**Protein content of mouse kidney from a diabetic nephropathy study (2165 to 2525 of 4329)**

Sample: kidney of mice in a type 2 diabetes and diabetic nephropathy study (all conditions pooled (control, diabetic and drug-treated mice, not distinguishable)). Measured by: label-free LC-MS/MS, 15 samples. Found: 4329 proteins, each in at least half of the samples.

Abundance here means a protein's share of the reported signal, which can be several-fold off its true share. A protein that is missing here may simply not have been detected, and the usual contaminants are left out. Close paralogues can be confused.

• Slc6a20b/Slc6a20a; 34 ppm
• Ctps1; 34 ppm
• Ptrh2; 34 ppm
• Mri1; 34 ppm
• Slc25a35; 34 ppm
• Uba6; 34 ppm
• Rabgap1; 34 ppm
• Cox15; 34 ppm
• Ebp; 34 ppm
• Ppp2r2a; 34 ppm
• Sorbs3; 34 ppm
• Selenop; 34 ppm
• Sf3b2; 34 ppm
• Son; 34 ppm
• Dnajb4; 34 ppm
• Coa3; 34 ppm
• Tmlhe; 34 ppm
• Itgam; 34 ppm
• Treh; 34 ppm
• Tjp2; 34 ppm
• Ccz1; 34 ppm
• Scyl2; 34 ppm
• Srp68; 34 ppm
• Sec63; 34 ppm
• Serpind1; 33 ppm
• Rars2; 33 ppm
• Abhd16a; 33 ppm
• Vac14; 33 ppm
• Ssr1; 33 ppm
• Ces2e; 33 ppm
• Slc35a3; 33 ppm
• Cdipt; 33 ppm
• Sec11a; 33 ppm
• Ano6; 33 ppm
• Lamtor3; 33 ppm
• Reg3b; 33 ppm
• Cops8; 33 ppm
• Serpina1e; 33 ppm
• Hook3; 33 ppm
• Dtnb; 33 ppm
• Upp1; 33 ppm
• Spag9; 33 ppm
• Emc4; 33 ppm
• Tra2b; 33 ppm
• Iba57; 33 ppm
• Diaph1; 33 ppm
• Prkaca; 33 ppm
• Acmsd; 32 ppm
• Tm9sf3; 32 ppm
• Stom; 32 ppm
• Emc8; 32 ppm
• Pfdn5; 32 ppm
• Alyref/Alyref2; 32 ppm
• Igkv9-124; 32 ppm
• Cul5; 32 ppm
• Slc37a4; 32 ppm
• Q8VE95 (UPF0598 protein C8orf82 homolog); 32 ppm
• Trip10; 32 ppm
• Pnpt1; 32 ppm
• Cnbp; 32 ppm
• Scamp3; 32 ppm
• Ssr4; 32 ppm
• Snx4; 32 ppm
• Fermt3; 32 ppm
• Abcf1; 32 ppm
• Ube3a; 32 ppm
• Srsf5; 32 ppm
• Mtdh; 32 ppm
• Smarca5; 32 ppm
• Memo1; 32 ppm
• Mmrn2; 31 ppm
• Ogfr; 31 ppm
• Akr1c13; 31 ppm
• Tmx1; 31 ppm
• Slc27a4; 31 ppm
• Nes; 31 ppm
• Ssrp1; 31 ppm
• Lrrc47; 31 ppm
• Ranbp2; 31 ppm
• Fbxl20; 31 ppm
• Arl8b; 31 ppm
• Lpcat3; 31 ppm
• Agpat1; 31 ppm
• Cisd2; 31 ppm
• Cbx1; 31 ppm
• Xrcc6; 31 ppm
• Slc47a1; 31 ppm
• Myo1b; 31 ppm
• Plin3; 31 ppm
• Ccar2; 31 ppm
• Vps26b; 31 ppm
• Hsdl1; 31 ppm
• Myo15a; 31 ppm
• Cd2ap; 31 ppm
• Msi2; 31 ppm
• Apip; 31 ppm
• Decr2; 31 ppm
• Atpaf2; 31 ppm
• Pts; 31 ppm
• Hip1; 31 ppm
• Gatd1; 31 ppm
• Lrg1; 31 ppm
• Fam162a; 31 ppm
• Prune1; 31 ppm
• Plscr2; 31 ppm
• H2-Q10; 30 ppm
• Copz1; 30 ppm
• Mapre2; 30 ppm
• Fkbp8; 30 ppm
• Ufc1; 30 ppm
• Vps13c; 30 ppm
• Tm9sf4; 30 ppm
• Iscu; 30 ppm
• Tap1; 30 ppm
• Lsp1; 30 ppm
• Q5XFY8 (Ig-like domain-containing protein); 30 ppm
• Lonp2; 30 ppm
• Gys1; 30 ppm
• Tbca; 30 ppm
• Nrp1; 30 ppm
• Lamtor1; 30 ppm
• Zyx; 30 ppm
• Stard5; 30 ppm
• Tap2; 30 ppm
• Pfdn4; 30 ppm
• Git1; 30 ppm
• Ago2; 30 ppm
• Csk; 30 ppm
• Banf1; 30 ppm
• Pdlim1; 30 ppm
• Mrpl4; 30 ppm
• Nucb2; 30 ppm
• Aimp2; 30 ppm
• Prkab1; 30 ppm
• Ifitm3; 30 ppm
• Bola3; 30 ppm
• Myo19; 30 ppm
• Akap12; 29 ppm
• Ube2m; 29 ppm
• Mrpl10; 29 ppm
• Sf3b5; 29 ppm
• Tcea1; 29 ppm
• Commd9; 29 ppm
• Slc33a1; 29 ppm
• Hcfc1; 29 ppm
• Pdcd10; 29 ppm
• Papln; 29 ppm
• Glyr1; 29 ppm
• Sdf2; 29 ppm
• Eif2a; 29 ppm
• Slc22a5/Slc22a21; 29 ppm
• Dhtkd1; 29 ppm
• Naa15; 29 ppm
• Hexa; 29 ppm
• Ghitm; 29 ppm
• Ubqln2; 29 ppm
• Sfxn5; 29 ppm
• Synj2bp; 29 ppm
• Neu1; 29 ppm
• Ppp6c; 29 ppm
• Gyg1; 29 ppm
• Magohb/Magoh; 29 ppm
• Snrpd2; 29 ppm
• gag-pro-pol; 29 ppm
• Trappc11; 29 ppm
• Rras2; 29 ppm
• Papss1; 29 ppm
• Cbr2; 28 ppm
• Raly; 28 ppm
• Sh3glb1; 28 ppm
• Ppp1r21; 28 ppm
• Nudt2; 28 ppm
• Fam210a; 28 ppm
• Hdhd5; 28 ppm
• Pla2g4a; 28 ppm
• Gak; 28 ppm
• Acsl5; 28 ppm
• Mfap2; 28 ppm
• Ndufa3; 28 ppm
• Acbd3; 28 ppm
• Ist1; 28 ppm
• Basp1; 28 ppm
• Igkv6-32; 28 ppm
• Pxmp4; 28 ppm
• Septin4; 28 ppm
• Rdh16f2; 28 ppm
• Alg2; 28 ppm
• Tcerg1; 28 ppm
• Lad1; 28 ppm
• Ncam1; 28 ppm
• Creld2; 28 ppm
• Syngr2; 28 ppm
• Casp6; 28 ppm
• Pds5b; 28 ppm
• Dkc1; 28 ppm
• Hras; 28 ppm
• Nif3l1; 28 ppm
• Rcc2; 28 ppm
• Aldh18a1; 28 ppm
• F12; 27 ppm
• Chid1; 27 ppm
• Tmem256; 27 ppm
• Actr10; 27 ppm
• Nlrx1; 27 ppm
• Igkv8-27; 27 ppm
• Lama2; 27 ppm
• Ecm1; 27 ppm
• Pin1; 27 ppm
• Pfdn2; 27 ppm
• Chchd2; 27 ppm
• Mt2; 27 ppm
• Ctbs; 27 ppm
• Rad23a; 27 ppm
• Ndufaf7; 27 ppm
• P01666 (Ig kappa chain V-III region PC 7183); 27 ppm
• Nubpl; 27 ppm
• Dhrs7b; 27 ppm
• Acad12; 27 ppm
• Cfhr4; 27 ppm
• Snrpd1; 27 ppm
• Ptk2; 27 ppm
• Gpt; 26 ppm
• Dpm1; 26 ppm
• Tmem11; 26 ppm
• Coa7; 26 ppm
• Ube4a; 26 ppm
• Ptprf; 26 ppm
• Armc10; 26 ppm
• F11r; 26 ppm
• Pygm; 26 ppm
• Afdn; 26 ppm
• Stk39; 26 ppm
• Gusb; 26 ppm
• Pdzk1ip1; 26 ppm
• Emc2; 26 ppm
• Rfk; 26 ppm
• Ctps2; 26 ppm
• Prkca/Prkcb; 26 ppm
• Tnxb; 26 ppm
• Strn; 26 ppm
• Irf2bpl; 26 ppm
• L1cam; 26 ppm
• C7; 26 ppm
• Trnt1; 26 ppm
• Echdc1; 26 ppm
• Galnt2; 26 ppm
• Ppat; 26 ppm
• Ighv3-5; 26 ppm
• Rab17; 26 ppm
• Mindy1; 25 ppm
• Mcfd2; 25 ppm
• Kpna6; 25 ppm
• Col6a5; 25 ppm
• Uchl5; 25 ppm
• Gmppa; 25 ppm
• Alcam; 25 ppm
• Ccs; 25 ppm
• Cers2; 25 ppm
• Rpl37a; 25 ppm
• Umps; 25 ppm
• Lsm6; 25 ppm
• Cebpzos; 25 ppm
• Fmod; 25 ppm
• Chordc1; 25 ppm
• Ap1m2; 25 ppm
• Gbp6; 25 ppm
• Aebp1; 25 ppm
• Aga; 25 ppm
• Cnn2; 25 ppm
• Ptk7; 25 ppm
• Hmga1; 25 ppm
• Srpra; 25 ppm
• Igkv5-48; 25 ppm
• Flad1; 25 ppm
• Tollip; 25 ppm
• Llgl2; 25 ppm
• Sel1l; 25 ppm
• Saa1; 25 ppm
• P4ha1; 25 ppm
• Mrpl19; 25 ppm
• Eps8; 25 ppm
• Pttg1ip; 25 ppm
• Hmgcs1; 25 ppm
• Igk; 25 ppm
• Dock1; 25 ppm
• Lsm8; 24 ppm
• Tmem214; 24 ppm
• Eif1/Eif1b; 24 ppm
• Casp8; 24 ppm
• Rnaset2b/Rnaset2a; 24 ppm
• Mtres1; 24 ppm
• Mrps35; 24 ppm
• Tmem120a; 24 ppm
• Timm8b; 24 ppm
• Snrpa1; 24 ppm
• Gcnt1; 24 ppm
• Fblim1; 24 ppm
• Ube2d3; 24 ppm
• Slc5a11; 24 ppm
• Serhl; 24 ppm
• Psip1; 24 ppm
• Aldoc; 24 ppm
• Tbcb; 24 ppm
• Mrps15; 24 ppm
• Safb; 24 ppm
• Fuom; 24 ppm
• Nucks1; 24 ppm
• Dhrs3; 24 ppm
• Tango2; 24 ppm
• Srsf6; 24 ppm
• Igtp; 23 ppm
• Ddx3y; 23 ppm
• Akr1b7; 23 ppm
• Mrpl21; 23 ppm
• Nfu1; 23 ppm
• Aip; 23 ppm
• Chpt1; 23 ppm
• Serpinb1a; 23 ppm
• Atpaf1; 23 ppm
• Adi1; 23 ppm
• CP3-10VL; 23 ppm
• Denr; 23 ppm
• Prkaa1; 23 ppm
• Mrpl44; 23 ppm
• Ubxn4; 23 ppm
• Wbp2; 23 ppm
• Zc3hav1; 23 ppm
• Pon1; 23 ppm
• Snrpa; 23 ppm
• Aldh3b2/Aldh3b3/Aldh3b1; 23 ppm
• Rptor; 23 ppm
• Vti1b; 23 ppm
• Ero1a; 23 ppm
• Magt1; 23 ppm
• Tsnax; 23 ppm
• Pdcd6; 23 ppm
• Cyp2d22; 23 ppm
• Usp4; 23 ppm
• Esam; 23 ppm
• Rab3ip; 23 ppm
• Macrod1; 23 ppm
• Fabp1; 23 ppm
• Mcat; 23 ppm
• RtcA; 23 ppm
• Lancl1; 23 ppm
• Mtmr2; 23 ppm
• Ciapin1; 23 ppm
• Czib; 22 ppm
• Mesd; 22 ppm
• Arg2; 22 ppm
• Esyt2; 22 ppm
• Dctn4; 22 ppm
• Aspn; 22 ppm
• Rprd1b; 22 ppm
• Fdps; 22 ppm
• Ssbp1; 22 ppm
• Plbd1; 22 ppm
• Thumpd1; 22 ppm
• Fundc2; 22 ppm
• Rab11fip5; 22 ppm
• Elp1; 22 ppm